Tb927.4.2740 p25-alpha, putative in Trypanosoma brucei [Tb927.4.2740:mRNA-p1]

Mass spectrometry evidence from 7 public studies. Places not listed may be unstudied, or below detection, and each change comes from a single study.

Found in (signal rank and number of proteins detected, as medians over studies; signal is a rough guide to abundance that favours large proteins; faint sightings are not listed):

cultured cells — rank 120 of 3700 (4 studies, 98 to 180)
bloodstream form — rank 140 of 3900 (1 study)

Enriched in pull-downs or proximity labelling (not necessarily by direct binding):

PABP1-TurboID pull-down vs untagged wild-type control — streptavidin pull-downs of biotinylated proteins from Trypanosoma brucei bloodstream-form cells — quantified only in PABP1 bait (n=3)
CARP3-BirA* proximity labelling vs control — streptavidin pull-downs from Trypanosoma brucei bloodstream forms — 32× (n=3)
ALPH1-TurboID (endogenous) vs parental cells without TurboID — streptavidin pull-downs from procyclic Trypanosoma brucei cells — quantified only in ALPH1 endogenous (n=2)
CMGC kinase-TurboID vs parental cells without TurboID — streptavidin pull-downs from procyclic Trypanosoma brucei cells — quantified only in CMGC kinase bait (n=3)